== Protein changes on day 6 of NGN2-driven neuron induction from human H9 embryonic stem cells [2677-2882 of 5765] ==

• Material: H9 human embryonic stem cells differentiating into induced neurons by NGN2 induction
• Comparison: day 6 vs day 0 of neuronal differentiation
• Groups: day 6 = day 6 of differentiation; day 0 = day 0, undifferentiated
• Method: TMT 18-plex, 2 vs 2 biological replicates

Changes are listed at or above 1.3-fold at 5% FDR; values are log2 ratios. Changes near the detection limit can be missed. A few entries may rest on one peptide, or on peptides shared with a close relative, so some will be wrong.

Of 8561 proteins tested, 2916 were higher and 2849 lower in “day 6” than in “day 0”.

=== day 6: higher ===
SKP1 (S-phase kinase-associated protein 1): +1.1, 2/2 agree; LYPLAL1 (Lysophospholipase-like protein 1): +1.1, 2/2 agree; MTHFD2L (Bifunctional methylenetetrahydrofolate dehydrogenase/cyclohydrolase 2, mitochondrial): +1.1, 2/2 agree; GSTM1 (Glutathione S-transferase Mu 1): +1.1, 2/2 agree; SLC35B4 (Nucleotide sugar transporter SLC35B4): +1.1, 2/2 agree; PRPH (Peripherin): +1.1, 2/2 agree; DGKA (Diacylglycerol kinase alpha): +1.1, 2/2 agree; INPP5F (Phosphatidylinositide phosphatase SAC2): +1.1, 2/2 agree; STAM (Signal transducing adapter molecule 1): +1.1, 2/2 agree; PDZRN3 (E3 ubiquitin-protein ligase PDZRN3): +1.1, 2/2 agree; EPDR1 (Mammalian ependymin-related protein 1): +1.1, 2/2 agree; CUEDC1 (CUE domain-containing protein 1): +1.1, 2/2 agree; POMGNT2 (Protein O-linked-mannose beta-1,4-N-acetylglucosaminyltransferase 2): +1.1, 2/2 agree; RFXANK (DNA-binding protein RFXANK): +1.1, 2/2 agree.
SPNS1 (Protein spinster homolog 1): +1.1, 2/2 agree; HPCAL4 (Hippocalcin-like protein 4): +1.1, 2/2 agree; ACBD7 (Acyl-CoA-binding domain-containing protein 7): +1.1, 2/2 agree; DECR1 (2,4-dienoyl-CoA reductase [(3E)-enoyl-CoA-producing], mitochondrial): +1.1, 2/2 agree; TUBGCP5 (Gamma-tubulin complex component 5): +1.1, 2/2 agree; PHYHD1 (Phytanoyl-CoA dioxygenase domain-containing protein 1): +1.1, 2/2 agree; EEIG2 (EEIG family member 2): +1.1, 2/2 agree; ELMO1 (Engulfment and cell motility protein 1): +1.1, 2/2 agree; THEM4 (Acyl-coenzyme A thioesterase THEM4): +1.1, 2/2 agree; GMIP (GEM-interacting protein): +1.1, 2/2 agree; SNPH (Syntaphilin): +1.1, 2/2 agree; TTC8 (Tetratricopeptide repeat protein 8): +1.1, 2/2 agree; CPEB4 (Cytoplasmic polyadenylation element-binding protein 4): +1.1, 2/2 agree; MACROH2A2 (Core histone macro-H2A.2): +1.1, 2/2 agree.
TERF2IP (Telomeric repeat-binding factor 2-interacting protein 1): +1.1, 2/2 agree; MRPL30 (Large ribosomal subunit protein uL30m): +1.1, 2/2 agree; ARHGAP32 (Rho GTPase-activating protein 32): +1.1, 2/2 agree; LRRC8D (Volume-regulated anion channel subunit LRRC8D): +1.1, 2/2 agree; CYRIB (CYFIP-related Rac1 interactor B): +1.1, 2/2 agree; FAM107B (Protein FAM107B): +1.1, 2/2 agree; GPSM2 (G-protein-signaling modulator 2): +1.1, 2/2 agree; HSDL1 (Inactive hydroxysteroid dehydrogenase-like protein 1): +1.1, 2/2 agree; FAM114A2 (Protein FAM114A2): +1.1, 2/2 agree; LOXL3 (Lysyl oxidase homolog 3): +1.1, 2/2 agree; PLD3 (5'-3' exonuclease PLD3): +1.0, 2/2 agree; SLC38A10 (Solute carrier family 38 member 10): +1.0, 2/2 agree; ARRB2 (Beta-arrestin-2): +1.0, 2/2 agree; UBTD2 (Ubiquitin domain-containing protein 2): +1.0, 2/2 agree.
FBXO22 (F-box only protein 22): +1.0, 2/2 agree; GNB4 (Guanine nucleotide-binding protein subunit beta-4): +1.0, 2/2 agree; ACO2 (Aconitate hydratase, mitochondrial): +1.0, 2/2 agree; TACC2 (Transforming acidic coiled-coil-containing protein 2): +1.0, 2/2 agree; BPNT2 (Golgi-resident adenosine 3',5'-bisphosphate 3'-phosphatase): +1.0, 2/2 agree; SNCG (Gamma-synuclein): +1.0, 2/2 agree; GNB3 (Guanine nucleotide-binding protein G(I)/G(S)/G(T) subunit beta-3): +1.0, 2/2 agree; NCS1 (Neuronal calcium sensor 1): +1.0, 2/2 agree; HABP4 (Intracellular hyaluronan-binding protein 4): +1.0, 2/2 agree; ZNF423 (Zinc finger protein 423): +1.0, 2/2 agree; FANCB (Fanconi anemia group B protein): +1.0, 2/2 agree; HADH (Hydroxyacyl-coenzyme A dehydrogenase, mitochondrial): +1.0, 2/2 agree; SNAP91 (Clathrin coat assembly protein AP180): +1.0, 2/2 agree; TNS1 (Tensin-1): +1.0, 2/2 agree.
DRAP1 (Dr1-associated corepressor): +1.0, 2/2 agree; LRRFIP2 (Leucine-rich repeat flightless-interacting protein 2): +1.0, 2/2 agree; DOCK7 (Dedicator of cytokinesis protein 7): +1.0, 2/2 agree; OGA (Protein O-GlcNAcase): +1.0, 2/2 agree; ZC3HAV1L (Zinc finger CCCH-type antiviral protein 1-like): +1.0, 2/2 agree; YWHAE (14-3-3 protein epsilon): +1.0, 2/2 agree; GXYLT1 (Glucoside xylosyltransferase 1): +1.0, 2/2 agree; CMTR2 (Cap-specific mRNA (nucleoside-2'-O-)-methyltransferase 2): +1.0, 2/2 agree; DPP7 (Dipeptidyl peptidase 2): +1.0, 2/2 agree; PCYOX1 (Prenylcysteine oxidase 1): +1.0, 2/2 agree; PPP3CC (Serine/threonine-protein phosphatase 2B catalytic subunit gamma isoform): +1.0, 2/2 agree; RADX (RPA-related protein RADX): +1.0, 2/2 agree; BCL7C (B-cell CLL/lymphoma 7 protein family member C): +1.0, 2/2 agree; PPP1CB (Serine/threonine-protein phosphatase PP1-beta catalytic subunit): +1.0, 2/2 agree.
SHF (SH2 domain-containing adapter protein F): +1.0, 2/2 agree; PI4KA (Phosphatidylinositol 4-kinase alpha): +1.0, 2/2 agree; VPS13C (Intermembrane lipid transfer protein VPS13C): +1.0, 2/2 agree; NR2F6 (Nuclear receptor subfamily 2 group F member 6): +1.0, 2/2 agree; RAB22A (Ras-related protein Rab-22A): +1.0, 2/2 agree; IGF2BP1 (Insulin-like growth factor 2 mRNA-binding protein 1): +1.0, 2/2 agree; MCEE (Methylmalonyl-CoA epimerase, mitochondrial): +1.0, 2/2 agree; AK1 (Adenylate kinase isoenzyme 1): +1.0, 2/2 agree; FRS2 (Fibroblast growth factor receptor substrate 2): +1.0, 2/2 agree; DHTKD1 (2-oxoadipate dehydrogenase complex component E1): +1.0, 2/2 agree; SUSD5 (Sushi domain-containing protein 5): +1.0, 2/2 agree; LRP3 (Low-density lipoprotein receptor-related protein 3): +1.0, 2/2 agree; ADGRL2 (Adhesion G protein-coupled receptor L2): +1.0, 2/2 agree; UBQLN4 (Ubiquilin-4): +1.0, 2/2 agree.
MAPKBP1 (Mitogen-activated protein kinase-binding protein 1): +1.0, 2/2 agree; ELMOD2 (ELMO domain-containing protein 2): +1.0, 2/2 agree; SLFN5 (Schlafen family member 5): +1.0, 2/2 agree; CEP126 (Centrosomal protein of 126 kDa): +1.0, 2/2 agree; GNAS (Guanine nucleotide-binding protein G(s) subunit alpha isoforms XLas): +1.0, 2/2 agree; OSBPL6 (Oxysterol-binding protein-related protein 6): +1.0, 2/2 agree; IQSEC1 (IQ motif and SEC7 domain-containing protein 1): +1.0, 2/2 agree; TMEM134 (Transmembrane protein 134): +1.0, 2/2 agree; LTBP4 (Latent-transforming growth factor beta-binding protein 4): +1.0, 2/2 agree; HID1 (Protein HID1): +1.0, 2/2 agree; UBE2Q2 (Ubiquitin-conjugating enzyme E2 Q2): +1.0, 2/2 agree; SPART (Spartin): +1.0, 2/2 agree; NUDT10 (Diphosphoinositol polyphosphate phosphohydrolase 3-alpha): +1.0, 2/2 agree; SETD5 (Histone-lysine N-methyltransferase SETD5): +1.0, 2/2 agree.
PCDHGB4 (Protocadherin gamma-B4): +1.0, 2/2 agree; IPO13 (Importin-13): +1.0, 2/2 agree; MPI (Mannose-6-phosphate isomerase): +1.0, 2/2 agree; PLOD2 (Procollagen-lysine,2-oxoglutarate 5-dioxygenase 2): +1.0, 2/2 agree; SCAMP4 (Secretory carrier-associated membrane protein 4): +1.0, 2/2 agree.

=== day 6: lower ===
MYL12B (Myosin regulatory light chain 12B): -1.0, 2/2 agree; EPG5 (Ectopic P granules protein 5 homolog): -1.0, 2/2 agree; MRPL52 (Large ribosomal subunit protein mL52): -1.0, 2/2 agree; LDHA (L-lactate dehydrogenase A chain): -1.0, 2/2 agree; STYX (Serine/threonine/tyrosine-interacting protein): -1.0, 2/2 agree; ZNF273 (Zinc finger protein 273): -1.0, 2/2 agree; RPL15 (Large ribosomal subunit protein eL15): -1.0, 2/2 agree; PJA1 (E3 ubiquitin-protein ligase Praja-1): -0.9, 2/2 agree; PAPOLG (Poly(A) polymerase gamma): -0.9, 2/2 agree; PABPC4L (Polyadenylate-binding protein 4-like): -0.9, 2/2 agree; GPX7 (Glutathione peroxidase 7): -0.9, 2/2 agree; METTL1 (tRNA (guanine-N(7)-)-methyltransferase): -0.9, 2/2 agree; RIMS4 (Regulating synaptic membrane exocytosis protein 4): -0.9, 2/2 agree; SLC4A8 (Electroneutral sodium bicarbonate exchanger 1): -0.9, 2/2 agree; RPL13 (Large ribosomal subunit protein eL13): -0.9, 2/2 agree; RPLP0 (Large ribosomal subunit protein uL10): -0.9, 2/2 agree; SLC44A1 (Choline transporter-like protein 1): -0.9, 2/2 agree; CHD2 (Chromodomain-helicase-DNA-binding protein 2): -0.9, 2/2 agree; TMUB1 (Transmembrane and ubiquitin-like domain-containing protein 1): -0.9, 2/2 agree.
GAR1 (H/ACA ribonucleoprotein complex subunit 1): -0.9, 2/2 agree; MCCC1 (Methylcrotonoyl-CoA carboxylase subunit alpha, mitochondrial): -0.9, 2/2 agree; RPL36A (Large ribosomal subunit protein eL42): -0.9, 2/2 agree; RPL12 (Large ribosomal subunit protein uL11): -0.9, 2/2 agree; B4GALT1 (Beta-1,4-galactosyltransferase 1): -0.9, 2/2 agree; NLE1 (Notchless protein homolog 1): -0.9, 2/2 agree; DNAJB5 (DnaJ homolog subfamily B member 5): -0.9, 2/2 agree; HSPH1 (Heat shock protein 105 kDa): -0.9, 2/2 agree; ZDHHC22 (Palmitoyltransferase ZDHHC22): -0.9, 2/2 agree; TAF6 (Transcription initiation factor TFIID subunit 6): -0.9, 2/2 agree; CDC37 (Hsp90 co-chaperone Cdc37): -0.9, 2/2 agree; ARHGEF9 (Rho guanine nucleotide exchange factor 9): -0.9, 2/2 agree; H4C1 (Histone H4): -0.9, 2/2 agree; HSPBP1 (Hsp70-binding protein 1): -0.9, 2/2 agree; VASP (Vasodilator-stimulated phosphoprotein): -0.9, 2/2 agree; EIF3G (Eukaryotic translation initiation factor 3 subunit G): -0.9, 2/2 agree; RRP9 (U3 small nucleolar RNA-interacting protein 2): -0.9, 2/2 agree; ENO1 (Alpha-enolase): -0.9, 2/2 agree; SLC16A3 (Monocarboxylate transporter 4): -0.9, 2/2 agree.
ARID3B (AT-rich interactive domain-containing protein 3B): -0.9, 2/2 agree; HSPD1 (60 kDa heat shock protein, mitochondrial): -0.9, 2/2 agree; FOXP1 (Forkhead box protein P1): -0.9, 2/2 agree; RPS13 (Small ribosomal subunit protein uS15): -0.9, 2/2 agree; RGPD5 (RANBP2-like and GRIP domain-containing protein 5/6): -0.9, 2/2 agree; DHX37 (Probable ATP-dependent RNA helicase DHX37): -0.9, 2/2 agree; PTGES2 (Prostaglandin E synthase 2): -0.9, 2/2 agree; NAA15 (N-alpha-acetyltransferase 15, NatA auxiliary subunit): -0.9, 2/2 agree; FAM199X (Protein FAM199X): -0.9, 2/2 agree; LEMD3 (Inner nuclear membrane protein Man1): -0.9, 2/2 agree; RPL11 (Large ribosomal subunit protein uL5): -0.9, 2/2 agree; NR2C2AP (Nuclear receptor 2C2-associated protein): -0.9, 2/2 agree; CHTF8 (Chromosome transmission fidelity protein 8 homolog): -0.9, 2/2 agree; INTU (Protein inturned): -0.9, 2/2 agree; EIF3F (Eukaryotic translation initiation factor 3 subunit F): -0.9, 2/2 agree; LITAF (Lipopolysaccharide-induced tumor necrosis factor-alpha factor): -0.9, 2/2 agree; PRPS2 (Ribose-phosphate pyrophosphokinase 2): -0.9, 2/2 agree; CDK7 (Cyclin-dependent kinase 7): -0.9, 2/2 agree; KHDRBS1 (KH domain-containing, RNA-binding, signal transduction-associated protein 1): -0.9, 2/2 agree.
CKMT1A (Creatine kinase U-type, mitochondrial): -0.9, 2/2 agree; CHD1 (Chromodomain-helicase-DNA-binding protein 1): -0.9, 2/2 agree; BTBD10 (BTB/POZ domain-containing protein 10): -0.9, 2/2 agree; LSM14B (Protein LSM14 homolog B): -0.9, 2/2 agree; NXT2 (NTF2-related export protein 2): -0.9, 2/2 agree; GLRX3 (Glutaredoxin-3): -0.9, 2/2 agree; HDAC10 (Polyamine deacetylase HDAC10): -0.9, 2/2 agree; LUZP1 (Leucine zipper protein 1): -0.9, 2/2 agree; PPA1 (Inorganic pyrophosphatase): -0.9, 2/2 agree; ASNS (Asparagine synthetase [glutamine-hydrolyzing]): -0.9, 2/2 agree; NUP98 (Nuclear pore complex protein Nup98-Nup96): -0.9, 2/2 agree; RASAL2 (Ras GTPase-activating protein nGAP): -0.9, 2/2 agree; NACA (Nascent polypeptide-associated complex subunit alpha, muscle-specific form): -0.9, 2/2 agree; RPS28 (Small ribosomal subunit protein eS28): -0.9, 2/2 agree; CYB5A (Cytochrome b5): -0.9, 2/2 agree; METAP1 (Methionine aminopeptidase 1): -0.9, 2/2 agree; PPP3CA (Protein phosphatase 3 catalytic subunit alpha): -0.9, 2/2 agree; ZNFX1 (NFX1-type zinc finger-containing protein 1): -0.9, 2/2 agree; MCM7 (DNA replication licensing factor MCM7): -0.9, 2/2 agree.
EIF1AX (Eukaryotic translation initiation factor 1A, X-chromosomal): -0.9, 2/2 agree; DENR (Density-regulated protein): -0.9, 2/2 agree; KEAP1 (Kelch-like ECH-associated protein 1): -0.9, 2/2 agree; STRAP (Serine-threonine kinase receptor-associated protein): -0.9, 2/2 agree; CARNMT1 (Carnosine N-methyltransferase): -0.9, 2/2 agree; OBSL1 (Obscurin-like protein 1): -0.9, 2/2 agree; ATAD3A (ATPase family AAA domain-containing protein 3A): -0.9, 2/2 agree; H2AZ1 (Histone H2A.Z): -0.9, 2/2 agree; S100A11 (Protein S100-A11): -0.9, 2/2 agree; SEH1L (Nucleoporin SEH1): -0.9, 2/2 agree; CNKSR2 (Connector enhancer of kinase suppressor of ras 2): -0.9, 2/2 agree; RAN (GTP-binding nuclear protein Ran): -0.9, 2/2 agree; DDX41 (Probable ATP-dependent RNA helicase DDX41): -0.9, 2/2 agree; ABRACL (Costars family protein ABRACL): -0.9, 2/2 agree; ZFC3H1 (Zinc finger C3H1 domain-containing protein): -0.9, 2/2 agree; TENT4B (Terminal nucleotidyltransferase 4B): -0.9, 2/2 agree; ENTR1 (Endosome-associated-trafficking regulator 1): -0.9, 2/2 agree; RPAP2 (Putative RNA polymerase II subunit B1 CTD phosphatase RPAP2): -0.9, 2/2 agree; RPS2 (Small ribosomal subunit protein uS5): -0.9, 2/2 agree.
PHIP (PH-interacting protein): -0.9, 2/2 agree; RPF1 (Ribosome production factor 1): -0.9, 2/2 agree; RIOX2 (Ribosomal oxygenase 2): -0.9, 2/2 agree; GLE1 (mRNA export factor GLE1): -0.9, 2/2 agree; EIF2S2 (Eukaryotic translation initiation factor 2 subunit 2): -0.9, 2/2 agree; CERT1 (Ceramide transfer protein): -0.9, 2/2 agree; NOC3L (Nucleolar complex protein 3 homolog): -0.9, 2/2 agree; MBOAT1 (Membrane-bound glycerophospholipid O-acyltransferase 1): -0.9, 2/2 agree.